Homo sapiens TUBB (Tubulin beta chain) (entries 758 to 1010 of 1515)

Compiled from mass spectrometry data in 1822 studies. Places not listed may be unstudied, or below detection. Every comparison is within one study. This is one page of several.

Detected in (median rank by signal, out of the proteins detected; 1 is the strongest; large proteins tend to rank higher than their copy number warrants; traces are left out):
thrombus [#200 of 1800 (2 studies, 29 to 370)]
leukocytes [#140 of 880 (1 study)]
LS180 cells [#510 of 11000 (1 study)]
heart left ventricle [#310 of 4000 (4 studies, 250 to 1200)]
sputum [#230 of 2200 (2 studies, 220 to 240)]
exocrine pancreas parenchyma [#250 of 2500 (1 study)]
lens [#150 of 880 (2 studies, 120 to 170)]
cartilage chondrocytes [#280 of 3100 (1 study)]
iPSC-derived astrocytes (Homo sapiens with JC polyomavirus) [#440 of 7600 (1 study)]
TT cells [#460 of 8100 (1 study)]
heart [#270 of 2800 (5 studies, 180 to 340)]
colon mucosa [#300 of 3300 (3 studies, 160 to 330)]
ileum [#310 of 3500 (1 study)]
skull [#350 of 4200 (2 studies, 130 to 570)]
Huh7 cells (Homo sapiens with Severe acute respiratory syndrome coronavirus 2) [#420 of 5900 (2 studies, 210 to 620)]
NCI-H1568 cells [#470 of 7200 (1 study)]
visceral adipose tissue [#260 of 2300 (3 studies, 240 to 310)]
left ventricle [#430 of 5600 (4 studies, 65 to 730)]
meninges [#320 of 3100 (1 study)]
neural retina [#160 of 810 (1 study)]
retinal pigment epithelium [#490 of 7100 (1 study)]
follicular fluid [#180 of 980 (1 study)]
kidney tubulointerstitium [#490 of 6800 (1 study)]
ventricular zone [#300 of 2600 (1 study)]
tumor [#480 of 6200 (1 study)]
upper respiratory tract swabs (Homo sapiens with Severe acute respiratory syndrome coronavirus 2) [#210 of 1200 (1 study)]
skeletal muscle [#290 of 2100 (17 studies, middle half 210 to 340)]
reticulocytes [#220 of 1200 (1 study)]
Huh7 cells (Homo sapiens with SARS coronavirus) [#510 of 6500 (1 study)]
left atrium [#460 of 5300 (1 study)]
U1 cells (Homo sapiens with Human immunodeficiency virus 1) [#520 of 6400 (1 study)]
skull bone marrow [#420 of 4300 (1 study)]
chorionic villi [#220 of 1100 (2 studies, 26 to 410)]
pancreas [#390 of 3600 (6 studies, 33 to 570)]
type 1 skeletal muscle fibers [#280 of 1900 (1 study)]
colon submucosa/wall [#360 of 3000 (1 study)]
A549 cells (Homo sapiens with Simian adenovirus Y25 with Severe acute respiratory syndrome coronavirus 2) [#520 of 6400 (1 study)]
dermal microvascular endothelial cells [#540 of 6700 (2 studies, 57 to 1000)]
Calu-3 cells [#570 of 7400 (2 studies, 160 to 990)]
hepatocytes [#400 of 3500 (7 studies, 150 to 600)]
skin mast cells [#360 of 2900 (1 study)]
kidney tubular epithelial cells [#650 of 9200 (1 study)]
saliva (microbial community with Homo sapiens) [#240 of 1200 (2 studies, 72 to 410)]
bile [#310 of 2000 (2 studies, 300 to 320)]
peritoneum [#120 of 320 (1 study)]
pancreatic neuroendocrine neoplasm [#580 of 7000 (1 study)]
CD4+CCR6+ T cells [#500 of 5000 (1 study)]
dorsolateral prefrontal cortex [#380 of 2800 (1 study)]
KMS-34 cells [#500 of 4700 (1 study)]
type 2 skeletal muscle fibers [#320 of 1900 (1 study)]
dental plaque (microbial community with Homo sapiens) [#370 of 2500 (1 study)]
adipose tissue mast cells [#410 of 3000 (1 study)]
cerebellar cortex [#260 of 1100 (2 studies, 24 to 490)]
iris [#400 of 2800 (1 study)]
SCC-25 cells [#440 of 3300 (1 study)]
mural thrombus [#320 of 1700 (1 study)]
NUGC-4 cells [#380 of 2300 (1 study)]
Huh7 cells (Homo sapiens with MERS coronavirus) [#660 of 6900 (1 study)]
skeletal muscle interstitial fluid [#160 of 380 (1 study)]
liver spheroids [#490 of 3700 (2 studies, 130 to 840)]
skeletal muscle fibers [#370 of 2200 (7 studies, 230 to 580)]
right ventricle myocardium [#420 of 2600 (1 study)]
cervix [#180 of 460 (1 study)]
valve interstitial cells [#720 of 7600 (1 study)]
occipital artery [#540 of 4200 (1 study)]
pericytes (Homo sapiens with Severe acute respiratory syndrome coronavirus 2) [#680 of 6500 (1 study)]
SNU-C5 cells (Homo sapiens with Escherichia coli) [#810 of 9100 (1 study)]
HFFF-TERT fibroblasts [#710 of 6900 (2 studies, 600 to 810)]
pericytes (Homo sapiens with Human immunodeficiency virus 1 with Severe acute respiratory syndrome coronavirus 2) [#690 of 6500 (1 study)]
1BR3-hTERT cells [#740 of 7400 (1 study)]
NCI-H292 cells [#390 of 2000 (1 study)]
neutrophils [#470 of 2900 (5 studies, 160 to 1100)]
HFFF-TERT fibroblasts (Homo sapiens with Vaccinia virus) [#730 of 6900 (2 studies, 620 to 840)]
lens capsule [#230 of 680 (2 studies, 180 to 280)]
1411H cells [#410 of 2100 (1 study)]
sperm [#570 of 4000 (7 studies, 160 to 1700)]
naive pluripotent stem cells [#590 of 4300 (1 study)]
ocular surface [#360 of 1600 (1 study)]
tear fluid [#480 of 2700 (6 studies, 170 to 1000)]
BT-549 cells [#710 of 5900 (4 studies, 31 to 1600)]
SNU-C5 cells [#820 of 8000 (1 study)]
right atrium [#670 of 5200 (2 studies, 480 to 860)]
ovarian clear cell carcinoma cells [#720 of 6100 (1 study)]
tubulointerstitium [#340 of 1300 (1 study)]
left ventricle myocardium [#500 of 2700 (3 studies, 420 to 600)]
Hep3B2.1-7 cells [#790 of 6600 (1 study)]
outer annulus fibrosus [#380 of 1500 (1 study)]
OKF6/TERT1 cells [#640 of 4100 (1 study)]
inner limiting membrane [#260 of 670 (1 study)]
muscle-tendon tissue [#560 of 3000 (1 study)]
JJN-3 cells [#970 of 8400 (1 study)]
pericytes [#870 of 6500 (1 study)]
astrocytes (Homo sapiens with Severe acute respiratory syndrome coronavirus 2) [#830 of 5600 (1 study)]
NB1 cells [#1000 of 8300 (2 studies, 16 to 2000)]
exhaled breath condensate [#180 of 270 (1 study)]
hair shaft [#240 of 440 (1 study)]
surgical drain fluid [#470 of 1700 (1 study)]
bronchoalveolar lavage fluid [#500 of 1900 (4 studies, 60 to 1100)]
MEL202 R625G-DEG cells [#1000 of 7900 (1 study)]
NCI-H929 cells [#1100 of 8500 (1 study)]
testis [#900 of 5700 (1 study)]
lymph node perfusate [#470 of 1500 (1 study)]
wound fluid [#340 of 750 (1 study)]
blood serum [#390 of 980 (2 studies, 280 to 500)]
blood plasma [#300 of 560 (7 studies, 180 to 440)]
cancer cell lines [#1100 of 6900 (2 studies, 150 to 2000)]
uterine fluid [#640 of 2400 (1 study)]
saliva [#380 of 830 (4 studies, 150 to 410)]
iPSC-derived retinal pigment epithelium [#1100 of 7600 (1 study)]
renal proximal tubular epithelial cells [#1100 of 7500 (1 study)]
vitreous humor [#310 of 550 (2 studies, 260 to 350)]
renal proximal tubular epithelial cells (Homo sapiens with BK polyomavirus) [#1200 of 7500 (1 study)]
gingival crevicular fluid [#410 of 880 (1 study)]
SNU-423 cells [#1100 of 6600 (1 study)]
drain fluid [#530 of 1500 (1 study)]
HaCaT cells (Homo sapiens with Human alphaherpesvirus 1) [#1100 of 5800 (1 study)]
fibroblasts (Homo sapiens with Murine respirovirus) [#1200 of 7300 (1 study)]
aqueous humor [#500 of 1300 (2 studies, 320 to 690)]
NP/inner annulus fibrosus [#450 of 990 (1 study)]
decidua [#620 of 1900 (1 study)]
THP-1 macrophages (Homo sapiens with Vaccinia virus) [#1200 of 7200 (1 study)]
cerebrospinal fluid [#460 of 1000 (4 studies, 230 to 580)]
inner foreskin [#350 of 580 (1 study)]
Hs68 cells [#500 of 1200 (1 study)]
nasal epithelium ALI culture (Homo sapiens with Severe acute respiratory syndrome coronavirus 2) [#960 of 4300 (1 study)]
RT-112 cells [#740 of 2600 (2 studies, 57 to 1400)]
bronchoalveolar lavage fluid (Homo sapiens with Severe acute respiratory syndrome coronavirus 2) [#410 of 720 (1 study)]
astrocytes (Homo sapiens with Human immunodeficiency virus 1 with Severe acute respiratory syndrome coronavirus 2) [#1100 of 5600 (1 study)]
outer foreskin [#380 of 600 (1 study)]
MCF7 and T47D cells [#1300 of 7400 (1 study)]
urothelial cells [#1400 of 7500 (1 study)]
mesangial cells [#1300 of 6800 (1 study)]
embryoid bodies [#1400 of 7200 (1 study)]
tear fluid and conjunctival cells [#530 of 1100 (1 study)]
mammary epithelial and breast cancer cell lines [#1100 of 4300 (1 study)]
nasal epithelium ALI culture [#1100 of 4300 (1 study)]
urothelial cells (Homo sapiens with BK polyomavirus) [#1400 of 7500 (1 study)]
HFFF-TERT fibroblasts (Homo sapiens with Human betaherpesvirus 5) [#1500 of 7000 (2 studies, 550 to 2400)]
osteosarcoma cells [#1500 of 7100 (1 study)]
oocytes [#790 of 1900 (1 study)]
exocrine pancreas [#1400 of 5800 (2 studies, 54 to 2800)]
midbrain organoids [#1200 of 4400 (2 studies, 4 to 2500)]
NCM460 cells [#700 of 1300 (1 study)]
inner annulus fibrosus [#600 of 970 (1 study)]
cervical squamous cell carcinoma cells [#1500 of 6300 (1 study)]
giant cell tumor of bone cells [#1600 of 7000 (1 study)]
H1792 cells [#1100 of 2900 (1 study)]
GSC456 glioblastoma stem cells [#1700 of 7000 (1 study)]
germinal vesicle oocytes [#1600 of 6000 (1 study)]
N/TERT-1 keratinocytes [#1800 of 6900 (1 study)]
KM12L4a cells [#1600 of 5600 (1 study)]
synovial membrane [#2000 of 7000 (1 study)]
nasal secretions [#910 of 1400 (1 study)]
infected red blood cells (Plasmodium falciparum with Homo sapiens) [#1100 of 1900 (1 study)]
urine [#1200 of 2300 (4 studies, 930 to 1700)]
osteoblasts [#2200 of 7100 (1 study)]
CHME3 cells [#2000 of 3800 (1 study)]
2-cell embryo [#2600 of 6100 (1 study)]
K029A cells [#2700 of 6600 (1 study)]
fibroblasts (Homo sapiens with Human betaherpesvirus 5) [#4300 of 6900 (1 study)]

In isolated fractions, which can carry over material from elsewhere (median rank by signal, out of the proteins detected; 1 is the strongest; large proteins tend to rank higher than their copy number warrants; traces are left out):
IMR-90 cells, insoluble fraction [#1 of 7300 (1 study)]
kidney organoids, cellular fraction [#1 of 4100 (1 study)]
rhabdomyosarcoma cells, membranes [#3 of 4500 (1 study)]
HEK293F cells, cytoplasm [#4 of 5700 (1 study)]
foreskin fibroblasts, cytoplasm [#5 of 5900 (1 study)]
iPSC-derived motor neurons, synaptosomes [#4 of 3300 (1 study)]
myoblasts, membranes [#4 of 3000 (1 study)]
kidney organoids, extracellular matrix [#6 of 3500 (1 study)]
fetal cortex cerebroids, insoluble extracellular matrix fraction [#6 of 2500 (1 study)]
iPSC-derived cortical neurons, insoluble fraction [#7 of 3200 (1 study)]
fetal cortex cerebroids, soluble ECM fraction [#7 of 2800 (1 study)]
MDA-MB-231 cells, nucleus [#9 of 4600 (1 study)]
brain microvessels, microvessels [#7 of 1600 (1 study)]
MDA-MB-231 cells, cytosol [#12 of 4200 (1 study)]
HEK293 cells, polysome fractions 9-10 [#10 of 2900 (1 study)]
MIA PaCa-2 cells, membranes [#9 of 2300 (1 study)]
HEK293T cells, polyG inclusions [#5 of 520 (1 study)]
BEL-1 cells, cell surface [#11 of 2300 (1 study)]
primary NK cells, extracellular vesicles [#10 of 1700 (1 study)]
MDA-MB-231 cells, membranes [#16 of 4300 (1 study)]
BLaER1 cells, chromatin [#17 of 4800 (1 study)]
MOLM-13 cells, mitochondria [#12 of 2100 (1 study)]
endometrial tumor, extracellular vesicles [#8 of 900 (1 study)]
frontal cortex, extracellular matrix [#8 of 900 (1 study)]
naive pluripotent stem cells, chromatin [#20 of 5600 (1 study)]
KE-37 cells, centrosomes [#15 of 3000 (1 study)]
apoptotic bodies, extracellular vesicles [#13 of 2200 (1 study)]
cerebral cortex, synaptosomes [#8 of 840 (1 study)]
MT-2 cells, culture medium (Homo sapiens with human T-lymphotropic virus 1) [#8 of 830 (1 study)]
hippocampus, extracellular vesicles [#9 of 870 (1 study)]
prefrontal cortex, extracellular vesicles [#9 of 820 (1 study)]
MM.1S cells, cell surface [#17 of 2900 (1 study)]
middle frontal gyrus, membranes [#13 of 1700 (1 study)]
IMR-90 cells, soluble fraction [#28 of 7100 (1 study)]
Jurkat cells, extracellular vesicles [#18 of 3100 (2 studies, 13 to 24)]
MT-2 cells, extracellular vesicles (Homo sapiens with human T-lymphotropic virus 1) [#8 of 570 (1 study)]
cerebral organoids, culture medium [#3 of 79 (1 study)]
T-47D cells, extracellular vesicles [#9 of 690 (1 study)]
caudate nucleus, extracellular vesicles [#10 of 840 (1 study)]
KOPN-8 cells, cell surface [#16 of 2100 (1 study)]
C-33 A cells, cytoplasm [#17 of 2300 (1 study)]
retina, extracellular vesicles [#13 of 1300 (1 study)]
HEK293F cells, cytosol [#20 of 2900 (1 study)]
retinal pigment epithelium, mitochondria-enriched fraction [#24 of 4100 (1 study)]
MRC-5 cells, membranes [#16 of 1800 (2 studies, 3 to 29)]
SHEP21N cells, membranes [#22 of 3200 (1 study)]
AC16 cells, extracellular vesicles [#18 of 2000 (1 study)]
16HBE14o- cells, microvesicles [#25 of 3800 (1 study)]
NCCIT cells, membranes [#24 of 3400 (1 study)]
SH-SY5Y cells, extracellular neuromelanin-like granules [#18 of 1900 (1 study)]
virions (Zaire ebolavirus with Homo sapiens) [#24 of 3300 (1 study)]
LNCaP cells, extracellular vesicles [#26 of 3800 (1 study)]
H69AR cells, membranes [#13 of 830 (1 study)]
BEAS-2B cells, cytoplasm [#28 of 3800 (1 study)]
HPDE6-C7 cells, cell-derived extracellular matrix [#11 of 570 (1 study)]
EBV B lymphoblastoid cells, cell surface [#25 of 2700 (1 study)]
fetal cortex cerebroids, cellular CHAPS-soluble fraction [#25 of 2700 (1 study)]
subventricular zone, extracellular matrix [#13 of 700 (1 study)]
RT4 cells, amyloid fraction [#18 of 1300 (1 study)]
virions (Human betaherpesvirus 5 with Homo sapiens) [#24 of 2300 (2 studies, 9 to 39)]
16HBE14o- cells, microvesicles (Homo sapiens with Mycobacteroides abscessus) [#34 of 4500 (1 study)]
U2OS cells, nucleus [#29 of 3100 (1 study)]
pancreatic cancer cell lines, cell surface [#32 of 3600 (1 study)]
MIHA cells, extracellular vesicles [#23 of 1800 (1 study)]
HCT116 cells, cytoplasm [#30 of 3000 (2 studies, 13 to 47)]
NBL-S cells, plasma membrane [#39 of 4800 (1 study)]
P493-6 cells, membranes [#31 of 2700 (1 study)]
NB-EBC1 cells, plasma membrane [#42 of 5000 (1 study)]
KG-1a cells, SMA-resistant membranes [#32 of 2700 (1 study)]
BJ fibroblasts, protein aggregates [#24 of 1500 (1 study)]
HUVEC, extracellular vesicles (Homo sapiens with Zika virus) [#16 of 660 (1 study)]
HT-1197 cells, amyloid fraction [#24 of 1500 (1 study)]
circulating angiogenic cells, culture medium [#21 of 1100 (1 study)]
HEK293T cells, culture medium [#25 of 1600 (1 study)]
HCT116 cells, membranes [#36 of 3100 (2 studies, 4 to 67)]
RS4;11 cells, cell surface [#33 of 2600 (1 study)]
vascular smooth muscle cells, extracellular vesicles [#31 of 2300 (2 studies, 25 to 37)]
Jurkat cells, SMA-resistant membranes [#25 of 1500 (1 study)]
DiFi cells, extracellular nanoparticles [#24 of 1300 (1 study)]
U2OS cells, SDS-insoluble fraction [#21 of 1000 (1 study)]
SiHa cells, cytoplasm [#31 of 2200 (1 study)]
SU-DHL-5 cells, chromatin [#39 of 3400 (1 study)]
REH cells, cell surface [#32 of 2300 (1 study)]
BV-173 cells, cell surface [#34 of 2500 (1 study)]
brain white matter, myelin [#46 of 4600 (1 study)]
Expi293F cells, extracellular vesicles [#37 of 2900 (1 study)]
16HBE14o- cells, extracellular vesicles [#20 of 830 (1 study)]
TOM-1 cells, cell surface [#34 of 2300 (1 study)]
HEK293T cells, gel filtration complex fractions [#28 of 1500 (1 study)]
T128 cells, cell surface [#38 of 2800 (1 study)]
Jurkat cells, nucleus [#34 of 1900 (1 study)]
H1299 cells, nuclear inclusions [#45 of 3300 (1 study)]
induced pluripotent stem cells, mitochondria-enriched membranes [#45 of 3300 (1 study)]